Title: Chaetomium thermophilum Bromo domain-containing protein (CTHT_0038800)

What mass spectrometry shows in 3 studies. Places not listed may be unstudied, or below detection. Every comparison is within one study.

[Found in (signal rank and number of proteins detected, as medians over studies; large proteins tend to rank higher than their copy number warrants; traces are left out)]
  mycelium; rank 1200 of 3700 (1 study)
  cultured cells; rank 2300 of 5000 (1 study)

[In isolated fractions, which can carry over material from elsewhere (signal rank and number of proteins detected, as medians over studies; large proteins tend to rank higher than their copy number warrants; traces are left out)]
  cultured cells, high-molecular-weight SEC fractions; rank 700 of 3000 (1 study)